## Rattus norvegicus Cadherin-1 (Cdh1)

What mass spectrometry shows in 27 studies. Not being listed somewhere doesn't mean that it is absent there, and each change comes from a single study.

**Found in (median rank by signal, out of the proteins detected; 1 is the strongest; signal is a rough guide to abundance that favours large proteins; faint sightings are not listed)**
intestinal fluid — rank 21 of 480 (1 study)
urine — rank 50 of 1900 (1 study)
submandibular gland — rank 460 of 4700 (1 study)
colon — rank 480 of 1800 (1 study)
bronchoalveolar lavage fluid — rank 400 of 1100 (1 study)
trigeminal ganglion — rank 860 of 4800 (1 study)
INS-1 832/13 cells — rank 840 of 3200 (1 study)
lung — rank 1100 of 5100 (3 studies, 980 to 1100)
INS-1 cells — rank 1200 of 5000 (1 study)
INS-1E cells — rank 1400 of 6300 (2 studies, 1100 to 1600)
kidney — rank 1500 of 5100 (5 studies, 1400 to 2000)
cochlea — rank 940 of 2000 (1 study)
heart primordium — rank 2000 of 7200 (1 study)
kidney tubules — rank 1800 of 5900 (1 study)
glomerulus — rank 2000 of 6200 (1 study)
prostate — rank 1600 of 3900 (1 study)
spleen — rank 1700 of 2600 (1 study)
liver — rank 2100 of 3700 (7 studies, 1100 to 3000)
neurointermediate lobe of pituitary — rank 3400 of 7400 (2 studies)

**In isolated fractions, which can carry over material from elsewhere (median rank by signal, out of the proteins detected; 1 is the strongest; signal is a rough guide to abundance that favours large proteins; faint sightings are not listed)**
urine, extracellular vesicles — rank 68 of 410 (1 study)
INS-1E cells, nucleus — rank 620 of 9300 (1 study)
INS-1E cells, membranes — rank 1300 of 9300 (1 study)

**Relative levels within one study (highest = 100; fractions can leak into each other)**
lung 100, kidney 73, skeletal muscle 13
fractions of INS-1E cells: nucleus 100, membranes 24, whole 19, cytoplasm 2

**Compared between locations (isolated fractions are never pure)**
cytoplasm vs total lysate [Rattus norvegicus INS-1E cells]: 10x lower (n=3)
nucleus vs total lysate [Rattus norvegicus INS-1E cells]: 4.9x higher (n=3)
leg muscle vs kidney [Rattus norvegicus]: 5.3x lower (n=4)
testis vs kidney [Rattus norvegicus]: quantified only in kidney (n=4)